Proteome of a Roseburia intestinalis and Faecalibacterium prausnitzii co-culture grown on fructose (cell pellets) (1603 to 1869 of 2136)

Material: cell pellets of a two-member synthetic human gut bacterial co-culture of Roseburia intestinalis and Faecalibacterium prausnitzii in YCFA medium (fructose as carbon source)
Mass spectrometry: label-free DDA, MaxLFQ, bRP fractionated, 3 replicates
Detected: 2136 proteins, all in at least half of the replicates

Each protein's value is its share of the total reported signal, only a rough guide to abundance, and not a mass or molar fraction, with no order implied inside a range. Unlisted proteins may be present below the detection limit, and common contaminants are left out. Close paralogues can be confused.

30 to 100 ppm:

| gene or accession | protein | organism |
| --- | --- | --- |
| CS1D02G067100.1 |  |  |
| CS1D02G182600.1 |  |  |
| CS3A02G107800.1 |  |  |
| CS6A02G076000.1.cds1 |  |  |
| WP_005928426.1 | 3-phosphoshikimate 1-carboxyvinyltransferase | Faecalibacterium prausnitzii |
| WP_005928716.1 | HAD family phosphatase | Faecalibacterium prausnitzii |
| WP_005928855.1 | ornithine carbamoyltransferase | Faecalibacterium prausnitzii |
| WP_005928914.1 | branched-chain amino acid aminotransferase | Faecalibacterium prausnitzii |
| WP_005928941.1 | toll/interleukin-1 receptor domain-containing protein | Faecalibacterium prausnitzii |
| WP_005928946.1 | DEAD/DEAH box helicase family protein | Faecalibacterium prausnitzii |
| WP_005929053.1 | YfcE family phosphodiesterase | Faecalibacterium prausnitzii |
| WP_005929062.1 | D-alanyl-D-alanine carboxypeptidase | Faecalibacterium prausnitzii |
| WP_005929247.1 | type III pantothenate kinase | Faecalibacterium prausnitzii |
| WP_005929319.1 | ABC transporter ATP-binding protein | Faecalibacterium prausnitzii |
| WP_005929682.1 | hypothetical protein | Faecalibacterium prausnitzii |
| WP_005929847.1 | BREX-1 system adenine-specific DNA-methyltransferase PglX | Faecalibacterium prausnitzii |
| WP_005930007.1 | alanine racemase | Faecalibacterium prausnitzii |
| WP_005930169.1 | transcription-repair coupling factor | Faecalibacterium prausnitzii |
| WP_005930185.1 | pyridoxal phosphate-dependent aminotransferase | Faecalibacterium prausnitzii |
| WP_005930493.1 | hypothetical protein | Faecalibacterium prausnitzii |
| WP_005930520.1 | TIGR00730 family Rossman fold protein | Faecalibacterium prausnitzii |
| WP_005930935.1 | excinuclease ABC subunit UvrB | Faecalibacterium prausnitzii |
| WP_005931024.1 | M23 family metallopeptidase | Faecalibacterium prausnitzii |
| WP_005931146.1 | citrate synthase | Faecalibacterium prausnitzii |
| WP_005931199.1 | glutamate racemase | Faecalibacterium prausnitzii |
| WP_005931448.1 | PAC domain protein | Faecalibacterium prausnitzii |
| WP_005931740.1 | Fic family protein | Faecalibacterium prausnitzii |
| WP_005932271.1 | D-2-hydroxyacid dehydrogenase | Faecalibacterium prausnitzii |
| WP_005932373.1 | DUF975 family protein | Faecalibacterium prausnitzii |
| WP_005932585.1 | AAA family ATPase | Faecalibacterium prausnitzii |
| WP_005932727.1 | glutamate 5-kinase | Faecalibacterium prausnitzii |
| WP_005932843.1 | HAD family phosphatase | Faecalibacterium prausnitzii |
| WP_005932967.1 | carboxynorspermidine decarboxylase | Faecalibacterium prausnitzii |
| WP_005933111.1 | DNA topoisomerase | Faecalibacterium prausnitzii |
| WP_005933129.1 | hypothetical protein | Faecalibacterium prausnitzii |
| WP_005933132.1 | bifunctional oligoribonuclease/PAP phosphatase NrnA | Faecalibacterium prausnitzii |
| WP_005933185.1 | gamma-glutamyl-gamma-aminobutyrate hydrolase family protein | Faecalibacterium prausnitzii |
| WP_005933430.1 | single-stranded-DNA-specific exonuclease RecJ | Faecalibacterium prausnitzii |
| WP_005933443.1 | coproporphyrinogen dehydrogenase HemZ | Faecalibacterium prausnitzii |
| WP_005933507.1 | cation:proton antiporter | Faecalibacterium prausnitzii |
| WP_005933828.1 | phosphatase | Faecalibacterium prausnitzii |
| WP_005934317.1 | UDP-N-acetylmuramate dehydrogenase | Faecalibacterium prausnitzii |
| WP_005934383.1 | DNA mismatch repair endonuclease MutL | Faecalibacterium prausnitzii |
| WP_005934391.1 | endonuclease III | Faecalibacterium prausnitzii |
| WP_005934485.1 | CYTH domain-containing protein | Faecalibacterium prausnitzii |
| WP_005934582.1 | alpha/beta fold hydrolase | Faecalibacterium prausnitzii |
| WP_005934643.1 | twin-arginine translocase TatA/TatE family subunit | Faecalibacterium prausnitzii |
| WP_005934848.1 | anaerobic ribonucleoside-triphosphate reductase | Faecalibacterium prausnitzii |
| WP_005934882.1 | CDP-diacylglycerol--glycerol-3-phosphate 3-phosphatidyltransferase | Faecalibacterium prausnitzii |
| WP_005934926.1 | Nif3-like dinuclear metal center hexameric protein | Faecalibacterium prausnitzii |
| WP_005934930.1 | signal recognition particle protein | Faecalibacterium prausnitzii |
| WP_005934943.1 | sugar ABC transporter permease | Faecalibacterium prausnitzii |
| WP_005934956.1 | acyl--CoA ligase | Faecalibacterium prausnitzii |
| WP_005934993.1 | nicotinate-nucleotide--dimethylbenzimidazole phosphoribosyltransferase | Faecalibacterium prausnitzii |
| WP_005935028.1 | ABC transporter ATP-binding protein | Faecalibacterium prausnitzii |
| WP_005935137.1 | glycosyltransferase | Faecalibacterium prausnitzii |
| WP_005935569.1 | Holliday junction resolvase RuvX | Faecalibacterium prausnitzii |
| WP_005935595.1 | hypothetical protein | Faecalibacterium prausnitzii |
| WP_005936523.1 | Lrp/AsnC family transcriptional regulator | Faecalibacterium prausnitzii |
| WP_005936589.1 | hypothetical protein | Faecalibacterium prausnitzii |
| WP_006855133.1 | hypothetical protein | Roseburia intestinalis |
| WP_006855137.1 | hypothetical protein | Roseburia intestinalis |
| WP_006855185.1 | hypothetical protein | Roseburia intestinalis |
| WP_006855200.1 | C40 family peptidase | Roseburia intestinalis |
| WP_006855228.1 | YegS/Rv2252/BmrU family lipid kinase | Roseburia intestinalis |
| WP_006855258.1 | dCMP deaminase family protein | Roseburia intestinalis |
| WP_006855285.1 | fibronectin type III domain protein | Roseburia intestinalis |
| WP_006855348.1 | NfeD family protein | Roseburia intestinalis |
| WP_006855389.1 | hypothetical protein | Roseburia intestinalis |
| WP_006855412.1 | amidohydrolase | Roseburia intestinalis |
| WP_006855602.1 | glycosylase | Roseburia intestinalis |
| WP_006855666.1 | hypothetical protein | Roseburia intestinalis |
| WP_006855720.1 | cyclic nucleotide-binding protein | Roseburia intestinalis |
| WP_006855768.1 | glycoside hydrolase family 27 protein | Roseburia intestinalis |
| WP_006855774.1 | ABC transporter substrate-binding protein | Roseburia intestinalis |
| WP_006855856.1 | aminotransferase class I/II-fold pyridoxal phosphate-dependent enzyme | Roseburia intestinalis |
| WP_006855867.1 | GntR family transcriptional regulator | Roseburia intestinalis |
| WP_006855868.1 | 4-(cytidine 5'-diphospho)-2-C-methyl-D-erythritol kinase | Roseburia intestinalis |
| WP_006855872.1 | UDP-N-acetylmuramoyl-L-alanine--D-glutamate ligase | Roseburia intestinalis |
| WP_006855883.1 | glycosyltransferase family 2 protein | Roseburia intestinalis |
| WP_006855898.1 | ABC transporter ATP-binding protein | Roseburia intestinalis |
| WP_006855913.1 | glycosyltransferase family 2 protein | Roseburia intestinalis |
| WP_006855920.1 | SAM-dependent methyltransferase | Roseburia intestinalis |
| WP_006855944.1 | methyl-accepting chemotaxis protein | Roseburia intestinalis |
| WP_006855962.1 | tRNA (N6-isopentenyl adenosine(37)-C2)-methylthiotransferase MiaB | Roseburia intestinalis |
| WP_006856013.1 | altronate dehydratase | Roseburia intestinalis |
| WP_006856054.1 | DUF370 domain-containing protein | Roseburia intestinalis |
| WP_006856057.1 | 30S ribosomal protein S12 methylthiotransferase RimO | Roseburia intestinalis |
| WP_006856143.1 | citrate/2-methylcitrate synthase | Roseburia intestinalis |
| WP_006856178.1 | hypothetical protein |  |
| WP_006856186.1 | kappa-carrageenase | Roseburia intestinalis |
| WP_006856359.1 | energy-coupling factor transporter ATPase | Roseburia intestinalis |
| WP_006856403.1 | UDP-N-acetylmuramoyl-tripeptide--D-alanyl-D-alanine ligase | Roseburia intestinalis |
| WP_006856411.1 | methionyl aminopeptidase | Roseburia intestinalis |
| WP_006856509.1 | esterase | Roseburia intestinalis |
| WP_006856553.1 | hypothetical protein | Roseburia intestinalis |
| WP_006856623.1 | sugar ABC transporter permease | Roseburia intestinalis |
| WP_006856638.1 | glycosyltransferase | Roseburia intestinalis |
| WP_006856640.1 | NAD-dependent epimerase/dehydratase family protein | Roseburia intestinalis |
| WP_006856677.1 | glycosyltransferase family 2 protein | Roseburia intestinalis |
| WP_006856679.1 | NAD-dependent epimerase/dehydratase family protein | Roseburia intestinalis |
| WP_006856776.1 | ATP-binding cassette domain-containing protein | Roseburia intestinalis |
| WP_006856795.1 | PKD domain-containing protein | Roseburia intestinalis |
| WP_006856970.1 | FtsX-like permease family protein | Roseburia intestinalis |
| WP_006857019.1 | carboxynorspermidine decarboxylase | Roseburia intestinalis |
| WP_006857021.1 | N-carbamoylputrescine amidase | Roseburia intestinalis |
| WP_006857064.1 | deoxyribonuclease IV | Roseburia intestinalis |
| WP_006857211.1 | MogA/MoaB family molybdenum cofactor biosynthesis protein | Roseburia intestinalis |
| WP_006857212.1 | sulfurtransferase-like selenium metabolism protein YedF | Roseburia intestinalis |
| WP_006857589.1 | flagellar M-ring protein FliF | Roseburia intestinalis |
| WP_006857650.1 | polyprenyl synthetase family protein | Roseburia intestinalis |
| WP_006857770.1 | ATP synthase F1 subunit epsilon | Roseburia intestinalis |
| WP_006857775.1 | F0F1 ATP synthase subunit B | Roseburia intestinalis |
| WP_006857861.1 | 50S ribosomal protein L29 |  |
| WP_006857925.1 | cysteine desulfurase | Roseburia intestinalis |
| WP_006857952.1 | phosphoenolpyruvate--protein phosphotransferase | Roseburia intestinalis |
| WP_006858049.1 | OadG family protein | Roseburia intestinalis |
| WP_006858121.1 | type I restriction-modification system subunit M | Roseburia intestinalis |
| WP_006858263.1 | UDP-glucose--hexose-1-phosphate uridylyltransferase | Roseburia intestinalis |
| WP_006858268.1 | hypothetical protein | Roseburia intestinalis |
| WP_006858274.1 | glycoside hydrolase family 43 protein | Roseburia intestinalis |
| WP_006858279.1 | sugar ABC transporter permease | Roseburia intestinalis |
| WP_006858313.1 | PhoH family protein | Roseburia intestinalis |
| WP_006858332.1 | YggS family pyridoxal phosphate-dependent enzyme | Roseburia intestinalis |
| WP_006858349.1 | pyrimidine-nucleoside phosphorylase | Roseburia intestinalis |
| WP_006858404.1 | acetylglutamate kinase | Roseburia intestinalis |
| WP_006858539.1 | KH domain-containing protein |  |
| WP_006858541.1 | signal recognition particle protein | Roseburia intestinalis |
| WP_006858543.1 | ribonuclease III | Roseburia intestinalis |
| WP_006858577.1 | DNA polymerase I | Roseburia intestinalis |
| WP_006858612.1 | tRNA (adenosine(37)-N6)-threonylcarbamoyltransferase complex ATPase subunit type 1 TsaE | Roseburia intestinalis |
| WP_006858633.1 | hypothetical protein | Roseburia intestinalis |
| WP_006858896.1 | 2-isopropylmalate synthase | Roseburia intestinalis |
| WP_006858972.1 | extracellular solute-binding protein | Roseburia intestinalis |
| WP_006858976.1 | ATP-binding cassette domain-containing protein |  |
| WP_006859004.1 | endonuclease MutS2 | Roseburia intestinalis |
| WP_006859087.1 | ABC transporter permease | Roseburia intestinalis |
| WP_006859343.1 | alanine racemase | Roseburia intestinalis |
| WP_006859632.1 | transcription elongation factor GreA | Roseburia intestinalis |
| WP_008396523.1 | cardiolipin synthase | Faecalibacterium prausnitzii |
| WP_015520549.1 | cation-translocating P-type ATPase | Roseburia intestinalis |
| WP_015520639.1 | septum site-determining protein MinC | Roseburia intestinalis |
| WP_015520760.1 | FAD-dependent thymidylate synthase | Roseburia intestinalis |
| WP_015560179.1 | HPr family phosphocarrier protein |  |
| WP_022111760.1 | nucleoside kinase | Roseburia intestinalis |
| WP_022112191.1 | response regulator transcription factor | Roseburia intestinalis |
| WP_022112608.1 | coproporphyrinogen dehydrogenase HemZ | Roseburia intestinalis |
| WP_022113162.1 | hypothetical protein | Roseburia intestinalis |
| WP_022113273.1 | sugar ABC transporter permease | Roseburia intestinalis |
| WP_035393378.1 | response regulator transcription factor | Faecalibacterium prausnitzii |
| WP_035393658.1 | RluA family pseudouridine synthase | Faecalibacterium prausnitzii |
| WP_035393775.1 | histidine phosphatase family protein | Faecalibacterium prausnitzii |
| WP_035393799.1 | ATP-binding protein | Faecalibacterium prausnitzii |
| WP_035393996.1 | 16S rRNA (adenine(1518)-N(6)/adenine(1519)-N(6))-dimethyltransferase RsmA | Faecalibacterium prausnitzii |
| WP_035394041.1 | ribosome small subunit-dependent GTPase A | Faecalibacterium prausnitzii |
| WP_035394230.1 | TetR family transcriptional regulator | Faecalibacterium prausnitzii |
| WP_035394341.1 | AraC family transcriptional regulator | Faecalibacterium prausnitzii |
| WP_035394385.1 | ACT domain-containing protein | Faecalibacterium prausnitzii |
| WP_035394404.1 | PASTA domain-containing protein | Faecalibacterium prausnitzii |
| WP_035394420.1 | DUF2961 domain-containing protein | Faecalibacterium prausnitzii |
| WP_035394629.1 | LysR family transcriptional regulator | Faecalibacterium prausnitzii |
| WP_035394849.1 | glycosyl transferase | Faecalibacterium prausnitzii |
| WP_035394859.1 | carbohydrate ABC transporter substrate-binding protein | Faecalibacterium prausnitzii |
| WP_044998471.1 | 3-hydroxyacyl-ACP dehydratase FabZ | Roseburia intestinalis |
| WP_044998484.1 | DUF1846 domain-containing protein | Roseburia intestinalis |
| WP_044998615.1 | GNAT family N-acetyltransferase | Roseburia intestinalis |
| WP_044998653.1 | tagaturonate reductase | Roseburia intestinalis |
| WP_044999101.1 | FlgN protein | Roseburia intestinalis |
| WP_044999396.1 | endopeptidase La | Roseburia intestinalis |
| WP_044999411.1 | DNA mismatch repair protein MutS | Roseburia intestinalis |
| WP_044999445.1 | chromosome segregation protein SMC | Roseburia intestinalis |
| WP_044999612.1 | RNA methyltransferase | Roseburia intestinalis |
| WP_082210776.1 | alpha/beta hydrolase | Faecalibacterium prausnitzii |
| WP_082241366.1 | transcription antitermination factor NusB | Roseburia intestinalis |
| WP_097771956.1 | NAD-dependent DNA ligase LigA | Faecalibacterium prausnitzii |
| WP_097771968.1 | NAD(+)/NADH kinase | Faecalibacterium prausnitzii |
| WP_099357172.1 | hypothetical protein | Faecalibacterium prausnitzii |
| WP_099357177.1 | ABC transporter ATP-binding protein | Faecalibacterium prausnitzii |
| WP_099357252.1 | exonuclease domain-containing protein | Faecalibacterium prausnitzii |
| WP_099357268.1 | hypothetical protein | Faecalibacterium prausnitzii |
| WP_099357272.1 | HAMP domain-containing histidine kinase | Faecalibacterium prausnitzii |
| WP_099357315.1 | signaling protein consisting of a modified GGDEF domain and a DHH domain protein | Faecalibacterium prausnitzii |
| WP_099357327.1 | endolytic transglycosylase MltG | Faecalibacterium prausnitzii |
| WP_099357354.1 | DNA-binding protein | Faecalibacterium prausnitzii |
| WP_117533470.1 | XRE family transcriptional regulator | Faecalibacterium prausnitzii |
| WP_134523328.1 | proline--tRNA ligase | Roseburia intestinalis |
| WP_134523360.1 | [FeFe] hydrogenase H-cluster radical SAM maturase HydG | Roseburia intestinalis |
| WP_134523385.1 | ABC transporter substrate-binding protein | Roseburia intestinalis |
| WP_134523414.1 | Nodulation protein Z (NodZ) | Roseburia intestinalis |
| WP_134523462.1 | hypothetical protein | Roseburia intestinalis |
| WP_134523464.1 | extracellular solute-binding protein | Roseburia intestinalis |
| WP_134523553.1 | family 43 glycosylhydrolase | Roseburia intestinalis |

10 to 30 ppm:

| id | protein | organism |
| --- | --- | --- |
| CS2D02G573000.1 |  |  |
| WP_005922666.1 | ThiF family adenylyltransferase | Faecalibacterium prausnitzii |
| WP_005928437.1 | chorismate synthase | Faecalibacterium prausnitzii |
| WP_005928691.1 | GNAT family N-acetyltransferase | Faecalibacterium prausnitzii |
| WP_005928711.1 | phosphoenolpyruvate--protein phosphotransferase | Faecalibacterium prausnitzii |
| WP_005928948.1 | site-specific DNA-methyltransferase | Faecalibacterium prausnitzii |
| WP_005929314.1 | Bax inhibitor-1/YccA family protein | Faecalibacterium prausnitzii |
| WP_005929329.1 | glycosyltransferase family 2 protein | Faecalibacterium prausnitzii |
| WP_005929771.1 | hypothetical protein | Faecalibacterium prausnitzii |
| WP_005929841.1 | BREX-1 system phosphatase PglZ type A | Faecalibacterium prausnitzii |
| WP_005931111.1 | glycosyltransferase family 2 protein | Faecalibacterium prausnitzii |
| WP_005931596.1 | recombination protein RecR | Faecalibacterium prausnitzii |
| WP_005931641.1 | 6-phospho-beta-glucosidase | Faecalibacterium prausnitzii |
| WP_005931664.1 | ABC transporter substrate-binding protein | Faecalibacterium prausnitzii |
| WP_005931791.1 | amino acid ABC transporter ATP-binding protein | Faecalibacterium prausnitzii |
| WP_005931854.1 | replicative DNA helicase | Faecalibacterium prausnitzii |
| WP_005932263.1 | NAD(P)H-hydrate dehydratase | Faecalibacterium prausnitzii |
| WP_005932868.1 | ABC-F family ATP-binding cassette domain-containing protein | Faecalibacterium prausnitzii |
| WP_005933024.1 | amidohydrolase family protein | Faecalibacterium prausnitzii |
| WP_005933423.1 | hypothetical protein | Faecalibacterium prausnitzii |
| WP_005933432.1 | bifunctional (p)ppGpp synthetase/guanosine-3',5'-bis(diphosphate) 3'-pyrophosphohydrolase | Faecalibacterium prausnitzii |
| WP_005933436.1 | D-tyrosyl-tRNA(Tyr) deacylase | Faecalibacterium prausnitzii |
| WP_005934351.1 | ribonuclease HII | Faecalibacterium prausnitzii |
| WP_005934415.1 | hypothetical protein | Faecalibacterium prausnitzii |
| WP_005934504.1 | DUF1858 domain-containing protein | Faecalibacterium prausnitzii |
| WP_005934515.1 | hypothetical protein | Faecalibacterium prausnitzii |
| WP_005934771.1 | type I restriction endonuclease subunit R | Faecalibacterium prausnitzii |
| WP_005934866.1 | Holliday junction branch migration DNA helicase RuvB | Faecalibacterium prausnitzii |
| WP_005934872.1 | VOC family protein | Faecalibacterium prausnitzii |
| WP_005936070.1 | SAM-dependent DNA methyltransferase | Faecalibacterium prausnitzii |
| WP_006855134.1 | hypothetical protein | Roseburia intestinalis |
| WP_006855231.1 | RNase adapter RapZ | Roseburia intestinalis |
| WP_006855392.1 | HAMP domain-containing histidine kinase | Roseburia intestinalis |
| WP_006855460.1 | ABC-F family ATP-binding cassette domain-containing protein | Roseburia intestinalis |
| WP_006855637.1 | hypothetical protein | Roseburia intestinalis |
| WP_006855905.1 | hypothetical protein | Roseburia intestinalis |
| WP_006856080.1 | TIGR03960 family B12-binding radical SAM protein | Roseburia intestinalis |
| WP_006856207.1 | low specificity L-threonine aldolase | Roseburia intestinalis |
| WP_006856270.1 | hypothetical protein | Roseburia intestinalis |
| WP_006856353.1 | hydrogenase maturation factor | Roseburia intestinalis |
| WP_006856685.1 | sugar transferase | Roseburia intestinalis |
| WP_006856687.1 | ABC transporter ATP-binding protein | Roseburia intestinalis |
| WP_006856730.1 | metal-dependent protein hydrolase | Roseburia intestinalis |
| WP_006856794.1 | glycoside hydrolase family 125 protein | Roseburia intestinalis |
| WP_006857569.1 | NINE protein | Roseburia intestinalis |
| WP_006857626.1 | phosphopentomutase | Roseburia intestinalis |
| WP_006857655.1 | DNA repair protein RecN | Roseburia intestinalis |
| WP_006857933.1 | 5'-methylthioadenosine/S-adenosylhomocysteine nucleosidase | Roseburia intestinalis |
| WP_006857935.1 | alpha/beta hydrolase | Roseburia intestinalis |
| WP_006857948.1 | putative manganese-dependent inorganic diphosphatase | Roseburia intestinalis |
| WP_006858401.1 | response regulator transcription factor |  |
| WP_006858489.1 | FAD-dependent oxidoreductase | Roseburia intestinalis |
| WP_006858558.1 | LTA synthase family protein | Roseburia intestinalis |
| WP_006858559.1 | hypothetical protein | Roseburia intestinalis |
| WP_006858620.1 | magnesium transporter | Roseburia intestinalis |
| WP_006858832.1 | Asp-tRNA(Asn)/Glu-tRNA(Gln) amidotransferase subunit GatB | Roseburia intestinalis |
| WP_006858834.1 | aspartate--tRNA(Asn) ligase | Roseburia intestinalis |
| WP_006859603.1 | serine hydrolase | Roseburia intestinalis |
| WP_015560075.1 | aminotransferase class I/II-fold pyridoxal phosphate-dependent enzyme | Roseburia intestinalis |
| WP_035393213.1 | hypothetical protein | Faecalibacterium prausnitzii |
| WP_035393427.1 | acetyltransferase | Faecalibacterium prausnitzii |
| WP_035393710.1 | tRNA (adenosine(37)-N6)-threonylcarbamoyltransferase complex ATPase subunit type 1 TsaE | Faecalibacterium prausnitzii |
| WP_035394624.1 | heat-inducible transcription repressor HrcA | Faecalibacterium prausnitzii |
| WP_035394907.1 | ACT domain-containing protein | Faecalibacterium prausnitzii |
| WP_044998441.1 | SGNH/GDSL hydrolase family protein | Roseburia intestinalis |
| WP_044998618.1 | GGDEF and EAL domain-containing protein | Roseburia intestinalis |
| WP_044998799.1 | diguanylate cyclase | Roseburia intestinalis |
| WP_044999027.1 | glycosyltransferase family 2 protein | Roseburia intestinalis |
| WP_082210771.1 | collagen-like protein | Faecalibacterium prausnitzii |
| WP_099357187.1 | uracil-xanthine permease | Faecalibacterium prausnitzii |
| WP_099357276.1 | gluconolactonase | Faecalibacterium prausnitzii |
| WP_099357326.1 | UvrD-helicase domain-containing protein | Faecalibacterium prausnitzii |
| WP_099357344.1 | hypothetical protein | Faecalibacterium prausnitzii |
| WP_134523274.1 | ABC-F family ATP-binding cassette domain-containing protein | Roseburia intestinalis |
| WP_134523358.1 | hypothetical protein | Roseburia intestinalis |